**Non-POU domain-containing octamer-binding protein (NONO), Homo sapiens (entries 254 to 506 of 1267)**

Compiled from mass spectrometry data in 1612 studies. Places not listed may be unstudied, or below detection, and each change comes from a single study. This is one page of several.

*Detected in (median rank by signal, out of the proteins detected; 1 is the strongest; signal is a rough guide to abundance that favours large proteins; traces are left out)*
ML-2 cells  rank 180 of 5800 (1 study)
small airway  rank 120 of 2600 (1 study)
cortical organoids  rank 170 of 4800 (5 studies, 73 to 400)
induced hepatocytes  rank 180 of 5900 (1 study)
NCI-H2030 cells  rank 180 of 5600 (2 studies, 120 to 240)
SD-1 cells  rank 180 of 5700 (1 study)
MEG-01 cells  rank 210 of 7300 (2 studies, 70 to 340)
OPM-2 cells  rank 220 of 8100 (1 study)
WPMY-1 cells  rank 130 of 3100 (1 study)
memory T cells  rank 180 of 5500 (1 study)
H1944 cells  rank 120 of 2700 (1 study)
NCI-H1568 cells  rank 200 of 7200 (1 study)
BLM cells  rank 210 of 7700 (1 study)
HPNE cells  rank 170 of 4900 (1 study)
Burkitt lymphoma tumor  rank 170 of 4900 (1 study)
SK-MEL-147 cells  rank 220 of 8000 (1 study)
differentiated SH-SY5Y cells  rank 89 of 1300 (1 study)
PLB-985 cells  rank 190 of 5900 (1 study)
SeAx cells  rank 140 of 3500 (1 study)
iPSC-derived midbrain progenitor cells  rank 200 of 6700 (1 study)
OCI-AML5 cells  rank 190 of 5900 (1 study)
ABC-1 cells  rank 140 of 3300 (1 study)
A2780 cells  rank 190 of 6100 (4 studies, 110 to 360)
CHP-212 cells  rank 110 of 1900 (1 study)
peripheral blood leukocytes  rank 160 of 4100 (1 study)
Caco-2 cells (Homo sapiens with Severe acute respiratory syndrome coronavirus 2)  rank 180 of 5100 (4 studies, 65 to 280)
Jurkat cells  rank 180 of 5000 (20 studies, middle half 130 to 240)
iPSC-derived astrocytes  rank 210 of 6800 (4 studies, 92 to 240)
NCI-H660 cells  rank 240 of 9500 (1 study)
WaGa cells (Homo sapiens with Merkel cell polyomavirus)  rank 160 of 4200 (1 study)
SU.86.86 cells  rank 220 of 7900 (1 study)
regulatory T cells  rank 140 of 3100 (1 study)
conventional CD4+ T cells  rank 140 of 3000 (1 study)
H460 cells  rank 180 of 4800 (2 studies, 170 to 180)
EOL-1 cells  rank 200 of 5900 (1 study)
A549 cells  rank 200 of 6200 (31 studies, middle half 150 to 340)
breast tumor  rank 150 of 3200 (9 studies, middle half 120 to 300)
MDA-MB-468 cells  rank 190 of 5600 (5 studies, 110 to 280)
NCI-H1650 cells  rank 150 of 3300 (1 study)
Ishikawa cells  rank 190 of 5400 (2 studies, 40 to 340)
CD3+ T cells  rank 140 of 3100 (1 study)
MIA PaCa-2 cells  rank 190 of 5100 (13 studies, middle half 140 to 210)
A375 cells  rank 200 of 5600 (16 studies, middle half 180 to 220)
MCF7 cells  rank 170 of 4100 (38 studies, middle half 130 to 330)
EA.hy926 cells  rank 240 of 7900 (2 studies, 120 to 350)
U251 cells  rank 200 of 5400 (3 studies, 69 to 220)
LP-1 cells  rank 240 of 8100 (1 study)
MO3.13 cells  rank 110 of 1800 (4 studies, 60 to 180)
THP-1 cells (Homo sapiens with Semliki Forest virus)  rank 190 of 4900 (1 study)
NCI-H1975 cells  rank 200 of 5500 (2 studies, 170 to 230)
SW1990 cells  rank 230 of 7000 (1 study)
HCT116 cells  rank 190 of 5100 (34 studies, middle half 150 to 220)
Huh1 cells  rank 210 of 5900 (2 studies, 160 to 250)
ovarian carcinoma  rank 180 of 4400 (1 study)
HSB-2 cells  rank 160 of 3300 (1 study)
KARPAS-45 cells  rank 160 of 3400 (1 study)
SK-OV-3 cells  rank 160 of 3400 (6 studies, 56 to 340)
PeTa cells  rank 170 of 3700 (1 study)
LS174T cells  rank 190 of 4700 (2 studies, 160 to 220)
HFFF-TERT fibroblasts (Homo sapiens with human cytomegalovirus)  rank 210 of 5800 (1 study)
THP-1 macrophages (Homo sapiens with Vaccinia virus)  rank 230 of 7200 (1 study)
LN-18 cells  rank 130 of 2300 (1 study)
JHOC-5 cells  rank 230 of 6900 (2 studies, 150 to 300)
midbrain organoids  rank 180 of 4400 (2 studies, 170 to 190)
HT-29 cells  rank 230 of 7100 (6 studies, 190 to 460)
A549 cells (Homo sapiens with Simian adenovirus Y25 with Severe acute respiratory syndrome coronavirus 2)  rank 220 of 6400 (1 study)
UT-7 cells  rank 210 of 5900 (1 study)
PEER cells  rank 160 of 3400 (1 study)
P12-ICHIKAWA cells  rank 160 of 3300 (1 study)
HMy2.C1R cells  rank 250 of 7700 (1 study)
chronic lymphocytic leukemia cells  rank 170 of 3800 (3 studies, 72 to 180)
AGS cells  rank 200 of 5300 (3 studies, 140 to 310)
H1688 cells  rank 130 of 2200 (1 study)
SU-DIPGXIII cells  rank 140 of 2600 (1 study)
hTERT RPE-1 cells  rank 240 of 7100 (3 studies, 220 to 690)
BT40 cells  rank 190 of 4600 (1 study)
metastatic pancreatic ductal adenocarcinoma tumor  rank 240 of 7000 (1 study)
HCCLM3 cells  rank 220 of 5800 (1 study)
A549 cells (Homo sapiens with Influenza B virus)  rank 210 of 5300 (1 study)
CCRF-CEM cells  rank 170 of 3600 (1 study)
SIG-M5 cells  rank 220 of 5800 (1 study)
AML cells  rank 220 of 5800 (4 studies, 150 to 340)
RKO cells  rank 210 of 5200 (9 studies, middle half 120 to 220)
NCI-H838 cells  rank 160 of 3100 (1 study)
skin-derived mast cells  rank 190 of 4100 (1 study)
OV81.2 cells  rank 250 of 7200 (1 study)
DLD-1 cells  rank 180 of 3800 (9 studies, middle half 140 to 240)
LS1034 cells  rank 260 of 7900 (1 study)
intermediate monocytes  rank 190 of 4100 (1 study)
adipose-derived stem cells  rank 160 of 3100 (1 study)
tumor pericytes  rank 220 of 5600 (1 study)
T47D cells  rank 190 of 4300 (8 studies, middle half 170 to 240)
urothelial tumoroids  rank 180 of 3800 (1 study)
SW48 cells  rank 170 of 3400 (1 study)
H441 cells  rank 260 of 7600 (3 studies, 38 to 550)
iPSC-derived myoblasts  rank 230 of 5700 (1 study)
PC-3 cells  rank 230 of 5800 (10 studies, middle half 150 to 310)
RPE1 cells  rank 160 of 3000 (6 studies, 140 to 450)
SK-N-SH cells (Homo sapiens with Severe acute respiratory syndrome coronavirus 2)  rank 200 of 4600 (1 study)
HaCaT cells (Homo sapiens with Human alphaherpesvirus 1)  rank 230 of 5800 (1 study)
SKM-1 cells  rank 230 of 6000 (1 study)
MM6 cells  rank 230 of 5900 (1 study)
HFFF-TERT fibroblasts (Homo sapiens with Vaccinia virus)  rank 250 of 6900 (2 studies, 140 to 370)
MEL202 R625G-DEG cells  rank 270 of 7900 (1 study)
cultured cancer cells  rank 280 of 8300 (1 study)
patient-derived tumoroids  rank 250 of 6600 (1 study)
amniotic fluid cells  rank 160 of 2700 (1 study)
451Lu cells  rank 190 of 4000 (1 study)
A-498 cells  rank 220 of 5300 (2 studies, 160 to 280)
DAOY cells  rank 240 of 5900 (2 studies, 160 to 310)
HFFF-TERT fibroblasts  rank 260 of 6900 (2 studies, 140 to 370)
GSC456 glioblastoma stem cells  rank 260 of 7000 (1 study)
K562 cells  rank 240 of 5900 (24 studies, middle half 200 to 340)
MV4-11 cells  rank 250 of 6300 (6 studies, 180 to 2000)
A549 cells (Homo sapiens with Severe acute respiratory syndrome coronavirus 2)  rank 200 of 4100 (4 studies, 180 to 260)
NB4 cells  rank 220 of 4900 (2 studies, 190 to 250)
skin tumor  rank 250 of 6500 (1 study)
HEL92.1.7 cells  rank 240 of 5800 (1 study)
22Rv1 cells  rank 220 of 5100 (9 studies, middle half 82 to 310)
MDA-MB-231 cells  rank 200 of 4100 (40 studies, middle half 130 to 350)
MFM223 and MDA-MB-231 cells  rank 260 of 6900 (1 study)
induced regulatory T cells  rank 190 of 3500 (1 study)
A431 cells  rank 250 of 6200 (4 studies, 55 to 330)
AsPC-1 cells  rank 200 of 4000 (3 studies, 170 to 260)
MOLT-16 cells  rank 190 of 3400 (1 study)
bone marrow plasma cells  rank 230 of 4900 (2 studies, 120 to 340)
PL-21 cells  rank 240 of 5700 (1 study)
HepAD38 cells  rank 220 of 4400 (1 study)
A375R cells  rank 240 of 5600 (1 study)
brain microvascular endothelial cells  rank 230 of 4900 (5 studies, 190 to 420)
THP-1 cells  rank 220 of 4400 (20 studies, middle half 140 to 300)
AMO-1 cells  rank 200 of 3900 (2 studies, 95 to 310)
92-1 cells  rank 180 of 2900 (1 study)
N/TERT keratinocytes  rank 220 of 4700 (1 study)
transplanted colon organoids  rank 220 of 4700 (1 study)
C1R cells  rank 160 of 2200 (1 study)
EGI-1 cells  rank 250 of 5800 (1 study)
CD4+CCR6+ T cells  rank 230 of 5000 (1 study)
metastatic tumor  rank 150 of 2100 (1 study)
BT-474 cells  rank 250 of 5800 (4 studies, 45 to 380)
PANC-1 and stellate cell co-culture  rank 160 of 2200 (1 study)
H1299 cells  rank 280 of 7300 (3 studies, 150 to 940)
HepG2 cells  rank 250 of 5700 (22 studies, middle half 160 to 430)
iPSC-derived skeletal muscle cells  rank 110 of 1200 (1 study)
LGG275 astrocytoma cells  rank 240 of 5300 (1 study)
tumor-associated macrophages  rank 230 of 4700 (2 studies, 140 to 310)
urothelial tumor cells  rank 210 of 3700 (1 study)
ovarian tumor  rank 290 of 7300 (3 studies, 130 to 400)
HMC3 cells  rank 310 of 8100 (2 studies, 270 to 350)
BT-20 cells  rank 270 of 6000 (2 studies, 200 to 340)
HUVEC-CS cells  rank 260 of 5900 (1 study)
kidney tubular epithelial cells  rank 330 of 9200 (1 study)
pleura  rank 260 of 5500 (1 study)
HEL cells  rank 260 of 5500 (1 study)
placental villi (Homo sapiens with Zika virus)  rank 200 of 3200 (1 study)
SNU-387 cells  rank 280 of 6300 (2 studies, 190 to 370)
MKL-1 cells (Homo sapiens with Merkel cell polyomavirus)  rank 220 of 3900 (1 study)
GP2d cells  rank 280 of 6200 (1 study)
GAMG cells  rank 290 of 7000 (2 studies, 250 to 330)
SK-HEP-1 cells  rank 210 of 3600 (1 study)
activated CD4+ T cells  rank 210 of 3400 (1 study)
A1847 cells  rank 230 of 4400 (1 study)
H4 neuroglioma cells  rank 210 of 3500 (1 study)
HCA2 fibroblasts  rank 160 of 2000 (1 study)
IMR-90 cells  rank 310 of 7500 (1 study)
Huh7 cells (Homo sapiens with Poliovirus)  rank 150 of 1800 (1 study)
UPMM3 cells  rank 200 of 3200 (1 study)
SUM159PT cells  rank 270 of 5600 (6 studies, 130 to 600)
trophoblast stem cells  rank 260 of 5200 (2 studies, 220 to 290)
RERF-LC-KJ cells  rank 200 of 3300 (1 study)
MCF7 and T47D cells  rank 310 of 7400 (1 study)
CD8+ CAR-T cells  rank 290 of 6400 (1 study)
PSN1 cells  rank 340 of 8900 (1 study)
podocytes  rank 180 of 2700 (2 studies, 180 to 190)
Patu-T cells  rank 190 of 2800 (1 study)
pancreatic β-like cell spheroids  rank 180 of 2400 (1 study)
LNCaP cells  rank 260 of 5000 (8 studies, middle half 120 to 400)
SUIT-2.028 cells  rank 150 of 1700 (1 study)
H226 cells  rank 200 of 3100 (1 study)
lymphoblastoid cells  rank 220 of 3600 (2 studies, 140 to 300)
HL-60 cells  rank 240 of 4600 (6 studies, 120 to 2300)
HT-1080 cells  rank 260 of 5000 (5 studies, 110 to 300)
placental villi  rank 210 of 3200 (1 study)
Panc-1 cells  rank 270 of 5300 (9 studies, middle half 180 to 280)
ChiPS4 cells  rank 230 of 3900 (1 study)
Caco-2 cells  rank 250 of 4500 (7 studies, 60 to 1000)
Caki-1 cells  rank 170 of 2200 (3 studies, 61 to 360)
fibroblasts (Homo sapiens with human cytomegalovirus)  rank 300 of 6600 (1 study)
gastric tumor stroma  rank 140 of 1500 (1 study)
HEK293A cells  rank 240 of 4400 (1 study)
endothelial colony forming cells  rank 340 of 8300 (1 study)
143B cells  rank 250 of 4500 (1 study)
colorectal cancer organoids  rank 250 of 4600 (4 studies, 200 to 500)
IGROV1 cells  rank 270 of 5200 (1 study)
neural retina  rank 110 of 810 (1 study)
RCC4 cells  rank 300 of 6300 (1 study)
monocytes (Homo sapiens with Zika virus)  rank 200 of 2800 (1 study)
bone marrow stromal stem cells  rank 230 of 3700 (1 study)
nasal epithelium ALI culture  rank 250 of 4300 (1 study)
PNT1A cells  rank 280 of 5300 (1 study)
LM2 cells  rank 330 of 7400 (1 study)
epithelium overlying fibroblastic foci  rank 190 of 2500 (1 study)
Caki-2 cells  rank 180 of 2100 (2 studies, 92 to 260)
Ramos cells  rank 260 of 4500 (5 studies, 140 to 430)
bone marrow mesenchymal progenitor cells  rank 230 of 3500 (1 study)
HEK293T cells (Homo sapiens with Severe acute respiratory syndrome coronavirus 2)  rank 280 of 5200 (1 study)
DU145 cells  rank 310 of 6200 (2 studies, 83 to 530)
aortic smooth muscle cells  rank 280 of 5300 (1 study)
Capan-2 cells  rank 190 of 2400 (3 studies, 150 to 250)
nasal epithelium ALI culture (Homo sapiens with Severe acute respiratory syndrome coronavirus 2)  rank 260 of 4300 (1 study)
intestine  rank 200 of 2600 (1 study)
Huh7 cells (Homo sapiens with Dengue virus)  rank 170 of 1800 (1 study)
MRC-5 cells (Homo sapiens with Simian adenovirus Y25 with Severe acute respiratory syndrome coronavirus 2)  rank 300 of 5900 (1 study)
THP-1 macrophages  rank 250 of 4000 (10 studies, middle half 210 to 320)
hematopoietic stem cells  rank 240 of 3500 (1 study)
HD-MB03 cells  rank 260 of 4300 (2 studies, 180 to 340)
ECRF24 cells  rank 230 of 3300 (1 study)
H4 cells  rank 290 of 5100 (1 study)
T24 cells  rank 270 of 4400 (4 studies, 150 to 540)
umbilical vein endothelial cells  rank 260 of 4100 (6 studies, 190 to 500)
choroid plexus organoids  rank 320 of 6300 (1 study)
adrenal gland  rank 320 of 6300 (3 studies, 110 to 980)
pluripotent stem cells  rank 310 of 5600 (1 study)
bone marrow  rank 260 of 3800 (2 studies, 140 to 370)
fibroblasts  rank 310 of 5700 (6 studies, 82 to 730)
HPDE cells  rank 210 of 2500 (1 study)
osteoblasts  rank 350 of 7100 (1 study)
head and neck squamous cell carcinoma tumor  rank 400 of 9200 (1 study)
iPSC-derived midbrain dopaminergic neurons  rank 350 of 6800 (2 studies, 310 to 380)
LX-2 cells  rank 360 of 7300 (2 studies, 190 to 530)
NT2-D1 cells  rank 290 of 4800 (1 study)
dermal microvascular endothelial cells  rank 350 of 6700 (2 studies, 320 to 370)
stem cell-derived cerebral organoids  rank 320 of 5600 (1 study)
Huh7 cells (Homo sapiens with Zika virus)  rank 180 of 1800 (1 study)
AML blasts  rank 330 of 5800 (2 studies, 100 to 550)
cardiac organoids  rank 310 of 5200 (2 studies, 280 to 340)
BEAS-2B cells  rank 220 of 2500 (3 studies, 180 to 230)
OCI-AML3 cells  rank 290 of 4300 (3 studies, 220 to 960)
lentoid bodies  rank 410 of 8700 (1 study)
brain endothelial cells  rank 400 of 8500 (1 study)
ACH-3P cells  rank 220 of 2600 (1 study)
mammary xenograft tumor (Homo sapiens with Mus musculus)  rank 400 of 8100 (1 study)
HaCaT cells  rank 210 of 2300 (10 studies, middle half 150 to 320)
UPMM2 cells  rank 240 of 3000 (1 study)
lymphoma cell lines  rank 420 of 9100 (1 study)
pheochromocytoma cells  rank 270 of 3600 (1 study)
SUIT-2 cells  rank 210 of 2300 (2 studies, 150 to 280)
meibomian gland carcinoma cells  rank 270 of 3800 (1 study)
Kasumi-1 cells  rank 300 of 4500 (3 studies, 130 to 580)
trophectoderm stem cells  rank 250 of 3000 (1 study)
iPS cells  rank 260 of 3400 (5 studies, 75 to 480)
monocytes  rank 240 of 2900 (4 studies, 170 to 660)
MOLM-13 cells  rank 310 of 4800 (4 studies, 210 to 380)